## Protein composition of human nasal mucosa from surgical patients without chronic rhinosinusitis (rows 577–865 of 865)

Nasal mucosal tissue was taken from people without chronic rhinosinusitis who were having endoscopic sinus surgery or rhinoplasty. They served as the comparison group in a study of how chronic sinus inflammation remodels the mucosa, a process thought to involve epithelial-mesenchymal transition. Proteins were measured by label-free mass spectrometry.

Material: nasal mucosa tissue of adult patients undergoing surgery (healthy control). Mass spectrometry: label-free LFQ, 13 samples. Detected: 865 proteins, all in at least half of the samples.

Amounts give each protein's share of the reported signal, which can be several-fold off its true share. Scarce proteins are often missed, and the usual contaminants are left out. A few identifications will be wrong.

Large ribosomal subunit protein eL8 (RPL7A): 92 ppm
Putative protein-lysine deacylase ABHD14B (ABHD14B): 91 ppm
26S proteasome non-ATPase regulatory subunit 2 (PSMD2): 91 ppm
Guanine nucleotide-binding protein G(I)/G(S)/G(O) subunit gamma-12 (GNG12): 91 ppm
Small ribosomal subunit protein uS17 (RPS11): 91 ppm
Vigilin (HDLBP): 91 ppm
Small ribosomal subunit protein eS4, X isoform (RPS4X): 90 ppm
Complement factor B (CFB): 90 ppm
Spectrin beta chain (SPTB): 90 ppm
Small ribosomal subunit protein uS7 (RPS5): 90 ppm
Large ribosomal subunit protein uL22 (RPL17): 90 ppm
Plastin-3 (PLS3): 90 ppm
Myristoylated alanine-rich C-kinase substrate (MARCKS): 89 ppm
Methylmalonate-semialdehyde/malonate-semialdehyde dehydrogenase [acylating], mitochondrial (ALDH6A1): 89 ppm
Protein SET (SET): 89 ppm
Serpin H1 (SERPINH1): 89 ppm
Heterogeneous nuclear ribonucleoprotein R (HNRNPR): 88 ppm
Proliferation-associated protein 2G4 (PA2G4): 88 ppm
Nuclear mitotic apparatus protein 1 (NUMA1): 88 ppm
Electron transfer flavoprotein subunit beta (ETFB): 86 ppm
Vacuolar protein sorting-associated protein 35 (VPS35): 86 ppm
ATP-dependent RNA helicase DDX1 (DDX1): 86 ppm
Ubiquitin carboxyl-terminal hydrolase 5 (USP5): 85 ppm
Lupus La protein (SSB): 85 ppm
Small nuclear ribonucleoprotein Sm D3 (SNRPD3): 84 ppm
N(G),N(G)-dimethylarginine dimethylaminohydrolase 1 (DDAH1): 84 ppm
Adenylate kinase isoenzyme 1 (AK1): 84 ppm
Small ribosomal subunit protein uS15 (RPS13): 83 ppm
UDP-glucose:glycoprotein glucosyltransferase 1 (UGGT1): 83 ppm
LIM and SH3 domain protein 1 (LASP1): 83 ppm
Proteasome subunit beta type-4 (PSMB4): 83 ppm
Large ribosomal subunit protein uL1 (RPL10A): 83 ppm
Thioredoxin-like protein 1 (TXNL1): 83 ppm
Transcobalamin-1 (TCN1): 83 ppm
Large ribosomal subunit protein uL3 (RPL3): 82 ppm
Stress-induced-phosphoprotein 1 (STIP1): 82 ppm
Large ribosomal subunit protein eL20 (RPL18A): 82 ppm
PDZ and LIM domain protein 7 (PDLIM7): 82 ppm
T-complex protein 1 subunit eta (CCT7): 81 ppm
6-phosphogluconolactonase (PGLS): 81 ppm
Ras-related protein Rab-5C (RAB5C): 81 ppm
Large ribosomal subunit protein eL6 (RPL6): 80 ppm
Rab GDP dissociation inhibitor alpha (GDI1): 80 ppm
Sorcin (SRI): 80 ppm
PDZ and LIM domain protein 1 (PDLIM1): 80 ppm
ATP synthase peripheral stalk subunit d, mitochondrial (ATP5PD): 79 ppm
Translocon-associated protein subunit delta (SSR4): 79 ppm
Glutamine--fructose-6-phosphate aminotransferase [isomerizing] 1 (GFPT1): 79 ppm
Enhancer of rudimentary homolog (ERH): 77 ppm
Large ribosomal subunit protein eL27 (RPL27): 77 ppm
Sodium/potassium-transporting ATPase subunit beta-1 (ATP1B1): 76 ppm
Leucine-rich repeat-containing protein 59 (LRRC59): 76 ppm
Tropomodulin-3 (TMOD3): 75 ppm
Putative hydrolase DDAH2 (DDAH2): 74 ppm
26S proteasome regulatory subunit 10B (PSMC6): 74 ppm
Apolipoprotein D (APOD): 73 ppm
Apoptosis-inducing factor 1, mitochondrial (AIFM1): 73 ppm
Large ribosomal subunit protein eL31 (RPL31): 73 ppm
Histidine-rich glycoprotein (HRG): 73 ppm
V-type proton ATPase catalytic subunit A (ATP6V1A): 72 ppm
Puromycin-sensitive aminopeptidase (NPEPPS): 72 ppm
Myosin-14 (MYH14): 72 ppm
Cytochrome c oxidase subunit 6C (COX6C): 72 ppm
Transmembrane emp24 domain-containing protein 7 (TMED7): 71 ppm
Vesicle-trafficking protein SEC22b (SEC22B): 70 ppm
Protein Niban 1 (NIBAN1): 70 ppm
C4b-binding protein alpha chain (C4BPA): 70 ppm
Ras-related protein Rab-14 (RAB14): 70 ppm
Atlastin-3 (ATL3): 70 ppm
A-kinase anchor protein 12 (AKAP12): 69 ppm
NADH dehydrogenase [ubiquinone] iron-sulfur protein 3, mitochondrial (NDUFS3): 69 ppm
Large ribosomal subunit protein eL38 (RPL38): 68 ppm
Collagen alpha-1(XV) chain (COL15A1): 68 ppm
Inter-alpha-trypsin inhibitor heavy chain H4 (ITIH4): 68 ppm
Glutathione S-transferase 3, mitochondrial (MGST3): 67 ppm
Ubiquitin-like protein NEDD8 (NEDD8): 66 ppm
Histone H1.5 (H1-5): 66 ppm
Endoplasmic reticulum resident protein 44 (ERP44): 65 ppm
Serum amyloid P-component (APCS): 65 ppm
DNA damage-binding protein 1 (DDB1): 65 ppm
Heterochromatin protein 1-binding protein 3 (HP1BP3): 65 ppm
EH domain-containing protein 1 (EHD1): 65 ppm
Liver carboxylesterase 1 (CES1): 65 ppm
Serine/threonine-protein phosphatase PP1-beta catalytic subunit (PPP1CB): 65 ppm
Short-chain specific acyl-CoA dehydrogenase, mitochondrial (ACADS): 64 ppm
Protein-L-isoaspartate(D-aspartate) O-methyltransferase (PCMT1): 64 ppm
Serine/arginine-rich splicing factor 2 (SRSF2): 64 ppm
Coronin-1B (CORO1B): 63 ppm
Catenin delta-1 (CTNND1): 63 ppm
Phosphopentomutase (PGM2): 63 ppm
Desmoplakin (DSP): 61 ppm
Elongin-C (ELOC): 61 ppm
Phosphoglucomutase-1 (PGM1): 61 ppm
Glutamine amidotransferase-like class 1 domain-containing protein 3, mitochondrial (GATD3): 60 ppm
Large ribosomal subunit protein eL32 (RPL32): 60 ppm
Calponin-2 (CNN2): 60 ppm
cAMP-dependent protein kinase type II-alpha regulatory subunit (PRKAR2A): 59 ppm
Protein transport protein Sec23B (SEC23B): 59 ppm
Large ribosomal subunit protein uL16 (RPL10): 59 ppm
Integrin alpha-6 (ITGA6): 58 ppm
Palladin (PALLD): 58 ppm
GTP:AMP phosphotransferase AK3, mitochondrial (AK3): 58 ppm
14-3-3 protein eta (YWHAH): 58 ppm
Isocitrate dehydrogenase [NAD] subunit alpha, mitochondrial (IDH3A): 57 ppm
26S proteasome regulatory subunit 6A (PSMC3): 56 ppm
NPC intracellular cholesterol transporter 2 (NPC2): 56 ppm
Cytochrome c1, heme protein, mitochondrial (CYC1): 56 ppm
Cellular retinoic acid-binding protein 1 (CRABP1): 56 ppm
Peripherin (PRPH): 56 ppm
Delta-aminolevulinic acid dehydratase (ALAD): 56 ppm
Lipoma-preferred partner (LPP): 55 ppm
26S proteasome non-ATPase regulatory subunit 11 (PSMD11): 55 ppm
RNA transcription, translation and transport factor protein (RTRAF): 55 ppm
Protein transport protein Sec61 subunit alpha isoform 1 (SEC61A1): 55 ppm
Cytochrome b5 (CYB5A): 55 ppm
Nucleosome assembly protein 1-like 1 (NAP1L1): 54 ppm
Caveolae-associated protein 3 (CAVIN3): 54 ppm
Mitogen-activated protein kinase 1 (MAPK1): 54 ppm
Eukaryotic translation initiation factor 3 subunit F (EIF3F): 53 ppm
Cytosolic 10-formyltetrahydrofolate dehydrogenase (ALDH1L1): 53 ppm
Succinate--CoA ligase [ADP/GDP-forming] subunit alpha, mitochondrial (SUCLG1): 53 ppm
Lysosomal Pro-X carboxypeptidase (PRCP): 53 ppm
DNA repair nuclease/redox regulator APEX1 (APEX1): 53 ppm
Transmembrane protein 43 (TMEM43): 53 ppm
Utrophin (UTRN): 52 ppm
Eukaryotic initiation factor 4A-III (EIF4A3): 52 ppm
Glycogenin-1 (GYG1): 52 ppm
Myotrophin (MTPN): 52 ppm
Sushi domain-containing protein 2 (SUSD2): 52 ppm
Aspartate--tRNA ligase, cytoplasmic (DARS1): 52 ppm
Alanine--tRNA ligase, cytoplasmic (AARS1): 52 ppm
Heat shock 70 kDa protein 4 (HSPA4): 52 ppm
Integrin alpha-1 (ITGA1): 52 ppm
3-hydroxyisobutyrate dehydrogenase, mitochondrial (HIBADH): 52 ppm
Platelet-activating factor acetylhydrolase IB subunit alpha2 (PAFAH1B2): 52 ppm
HLA class II histocompatibility antigen, DR alpha chain (HLA-DRA): 52 ppm
Glucose-6-phosphate 1-dehydrogenase (G6PD): 51 ppm
Small ribosomal subunit protein eS24 (RPS24): 51 ppm
Pyruvate dehydrogenase E1 component subunit alpha, somatic form, mitochondrial (PDHA1): 51 ppm
Endoplasmic reticulum aminopeptidase 1 (ERAP1): 51 ppm
Adenylate kinase 2, mitochondrial (AK2): 51 ppm
Aminopeptidase B (RNPEP): 51 ppm
Coatomer subunit epsilon (COPE): 51 ppm
Vesicle-fusing ATPase (NSF): 50 ppm
Dihydrolipoyllysine-residue acetyltransferase component of pyruvate dehydrogenase complex, mitochondrial (DLAT): 50 ppm
ADP-ribosylation factor 6 (ARF6): 50 ppm
Polyadenylate-binding protein 1 (PABPC1): 50 ppm
L-xylulose reductase (DCXR): 50 ppm
26S proteasome regulatory subunit 6B (PSMC4): 50 ppm
Guanine nucleotide-binding protein G(s) subunit alpha isoforms short (GNAS): 49 ppm
Tubulin beta-6 chain (TUBB6): 49 ppm
NADH dehydrogenase [ubiquinone] 1 alpha subcomplex subunit 5 (NDUFA5): 48 ppm
Small ribosomal subunit protein eS28 (RPS28): 48 ppm
Obg-like ATPase 1 (OLA1): 48 ppm
Serine--tRNA ligase, cytoplasmic (SARS1): 48 ppm
Sulfide:quinone oxidoreductase, mitochondrial (SQOR): 47 ppm
Thiol S-methyltransferase TMT1A (TMT1A): 47 ppm
Junction plakoglobin (JUP): 47 ppm
Ubiquitin-conjugating enzyme E2 variant 2 (UBE2V2): 47 ppm
RuvB-like 1 (RUVBL1): 47 ppm
CD166 antigen (ALCAM): 47 ppm
Protein transport protein Sec61 subunit beta (SEC61B): 47 ppm
Leucine-rich PPR motif-containing protein, mitochondrial (LRPPRC): 46 ppm
General vesicular transport factor p115 (USO1): 46 ppm
Mannose-1-phosphate guanylyltransferase catalytic subunit beta (GMPPB): 46 ppm
Ras GTPase-activating-like protein IQGAP2 (IQGAP2): 44 ppm
Kinectin (KTN1): 44 ppm
Microtubule-associated protein 4 (MAP4): 44 ppm
N-acetyl-D-glucosamine kinase (NAGK): 44 ppm
Protein AMBP (AMBP): 44 ppm
Splicing factor 3B subunit 3 (SF3B3): 44 ppm
Enoyl-CoA delta isomerase 1, mitochondrial (ECI1): 43 ppm
ATP-dependent 6-phosphofructokinase, platelet type (PFKP): 43 ppm
Protein SEC13 homolog (SEC13): 43 ppm
Vesicle-associated membrane protein-associated protein A (VAPA): 43 ppm
Alpha-centractin (ACTR1A): 42 ppm
Serine/arginine-rich splicing factor 7 (SRSF7): 42 ppm
Asparagine--tRNA ligase, cytoplasmic (NARS1): 42 ppm
Proteasome subunit alpha type-4 (PSMA4): 42 ppm
Peptidyl-prolyl cis-trans isomerase FKBP11 (FKBP11): 42 ppm
Bifunctional glutamate/proline--tRNA ligase (EPRS1): 42 ppm
Afamin (AFM): 42 ppm
Eukaryotic translation initiation factor 3 subunit A (EIF3A): 41 ppm
Protein transport protein Sec31A (SEC31A): 41 ppm
Coatomer subunit zeta-1 (COPZ1): 41 ppm
Adipocyte enhancer-binding protein 1 (AEBP1): 41 ppm
Small nuclear ribonucleoprotein Sm D2 (SNRPD2): 41 ppm
Leucine-rich repeat-containing protein 47 (LRRC47): 41 ppm
THO complex subunit 4 (ALYREF): 41 ppm
2-oxoglutarate dehydrogenase complex component E1 (OGDH): 41 ppm
Cadherin-1 (CDH1): 41 ppm
Glycerol-3-phosphate dehydrogenase, mitochondrial (GPD2): 41 ppm
Ornithine aminotransferase, mitochondrial (OAT): 41 ppm
Flotillin-1 (FLOT1): 40 ppm
DNA-dependent protein kinase catalytic subunit (PRKDC): 39 ppm
Heterogeneous nuclear ribonucleoprotein U-like protein 2 (HNRNPUL2): 39 ppm
Beta-hexosaminidase subunit beta (HEXB): 39 ppm
Proteasome subunit beta type-8 (PSMB8): 39 ppm
26S proteasome regulatory subunit 8 (PSMC5): 39 ppm
Small ribosomal subunit protein uS9 (RPS16): 39 ppm
Endoplasmic reticulum-Golgi intermediate compartment protein 1 (ERGIC1): 39 ppm
Nucleobindin-1 (NUCB1): 38 ppm
Myoferlin (MYOF): 38 ppm
Oxaloacetate tautomerase FAHD2A, mitochondrial (FAHD2A/FAHD2B): 38 ppm
Aspartyl aminopeptidase (DNPEP): 37 ppm
Amine oxidase [flavin-containing] A (MAOA): 37 ppm
Large ribosomal subunit protein eL28 (RPL28): 37 ppm
Translin (TSN): 37 ppm
Lactoperoxidase (LPO): 37 ppm
Ras-related protein Rab-10 (RAB10): 37 ppm
Aquaporin-1 (AQP1): 36 ppm
Dipeptidyl peptidase 3 (DPP3): 36 ppm
Prostaglandin reductase 1 (PTGR1): 36 ppm
PDZ and LIM domain protein 3 (PDLIM3): 36 ppm
Plasma membrane calcium-transporting ATPase 4 (ATP2B4/ATP2B1): 36 ppm
NADH dehydrogenase [ubiquinone] flavoprotein 1, mitochondrial (NDUFV1): 35 ppm
Poly [ADP-ribose] polymerase 1 (PARP1): 35 ppm
NADH dehydrogenase [ubiquinone] flavoprotein 2, mitochondrial (NDUFV2): 35 ppm
RNA-binding protein Raly (RALY): 35 ppm
S-phase kinase-associated protein 1 (SKP1): 35 ppm
Large ribosomal subunit protein eL43 (RPL37A): 34 ppm
KN motif and ankyrin repeat domain-containing protein 2 (KANK2): 34 ppm
Cytoplasmic aconitate hydratase (ACO1): 34 ppm
Tricarboxylate transport protein, mitochondrial (SLC25A1): 34 ppm
Pyridoxal kinase (PDXK): 33 ppm
UDP-glucose 6-dehydrogenase (UGDH): 33 ppm
Farnesyl pyrophosphate synthase (FDPS): 33 ppm
Thioredoxin domain-containing protein 12 (TXNDC12): 33 ppm
ATP-dependent RNA helicase DDX3X (DDX3X/DDX3Y): 33 ppm
Mitochondrial 2-oxoglutarate/malate carrier protein (SLC25A11): 32 ppm
Nucleoprotein TPR (TPR): 32 ppm
Isoleucine--tRNA ligase, mitochondrial (IARS2): 32 ppm
Pyridoxal-dependent decarboxylase domain-containing protein 1 (PDXDC1): 32 ppm
Spectrin alpha chain, erythrocytic 1 (SPTA1): 32 ppm
Ankyrin-1 (ANK1): 32 ppm
Valine--tRNA ligase (VARS1): 32 ppm
Hypoxanthine-guanine phosphoribosyltransferase (HPRT1): 32 ppm
Stomatin-like protein 2, mitochondrial (STOML2): 31 ppm
Tubulin beta-2A chain (TUBB2A/TUBB2B): 31 ppm
Signal transducer and activator of transcription 1-alpha/beta (STAT1): 31 ppm
Transcriptional activator protein Pur-alpha (PURA): 31 ppm
Apoptosis-associated speck-like protein containing a CARD (PYCARD): 31 ppm
Syntaxin-7 (STX7): 31 ppm
Short/branched chain specific acyl-CoA dehydrogenase, mitochondrial (ACADSB): 31 ppm
S-methyl-5'-thioadenosine phosphorylase (MTAP): 31 ppm
26S proteasome non-ATPase regulatory subunit 13 (PSMD13): 30 ppm
Far upstream element-binding protein 1 (FUBP1): 30 ppm
Eukaryotic translation initiation factor 2 subunit 3 (EIF2S3/EIF2S3B): 29 ppm
NADH dehydrogenase [ubiquinone] 1 alpha subcomplex subunit 8 (NDUFA8): 29 ppm
Kinesin-1 heavy chain (KIF5B): 29 ppm
Far upstream element-binding protein 2 (KHSRP): 28 ppm
Alpha-adducin (ADD1): 28 ppm
Sec1 family domain-containing protein 1 (SCFD1): 27 ppm
Selenide, water dikinase 1 (SEPHS1): 27 ppm
Metallothionein-1X (MT1X/MT2A/MT1G): 27 ppm
Signal recognition particle 9 kDa protein (SRP9): 27 ppm
Biliverdin reductase A (BLVRA): 27 ppm
Olfactomedin-like protein 3 (OLFML3): 26 ppm
Small nuclear ribonucleoprotein-associated protein N (SNRPN): 26 ppm
Small nuclear ribonucleoprotein G (SNRPG/SNRPGP15): 26 ppm
Microtubule-associated protein 1B (MAP1B): 26 ppm
Vacuolar protein sorting-associated protein 29 (VPS29): 25 ppm
Heme-binding protein 1 (HEBP1): 25 ppm
HLA class II histocompatibility antigen gamma chain (CD74): 25 ppm
Dehydrogenase/reductase SDR family member 6 (BDH2): 24 ppm
Platelet-activating factor acetylhydrolase IB subunit beta (PAFAH1B1): 24 ppm
Nascent polypeptide-associated complex subunit alpha (NACA): 24 ppm
26S proteasome non-ATPase regulatory subunit 6 (PSMD6): 24 ppm
Nicotinamide phosphoribosyltransferase (NAMPT): 22 ppm
Serine hydroxymethyltransferase (SHMT2): 22 ppm
26S proteasome non-ATPase regulatory subunit 3 (PSMD3): 21 ppm
Galectin-3-binding protein (LGALS3BP): 21 ppm
AP-2 complex subunit alpha-2 (AP2A2): 21 ppm
AP-2 complex subunit alpha-1 (AP2A1): 20 ppm
Serine/threonine-protein phosphatase CPPED1 (CPPED1): 20 ppm
Hsp90 co-chaperone Cdc37 (CDC37): 20 ppm
Aquaporin-3 (AQP3): 19 ppm
Galactose mutarotase (GALM): 19 ppm
Exportin-1 (XPO1): 19 ppm
Persulfide dioxygenase ETHE1, mitochondrial (ETHE1): 19 ppm
Drebrin-like protein (DBNL): 19 ppm
Protein FAM3C (FAM3C): 18 ppm
STE20/SPS1-related proline-alanine-rich protein kinase (STK39): 16 ppm
Protein phosphatase 1 regulatory subunit 7 (PPP1R7): 16 ppm
Serine-threonine kinase receptor-associated protein (STRAP): 16 ppm
Eukaryotic peptide chain release factor subunit 1 (ETF1): 15 ppm
Splicing factor 1 (SF1): 14 ppm
AP-1 complex subunit gamma-1 (AP1G1): 13 ppm
Unconventional myosin-Id (MYO1D): 12 ppm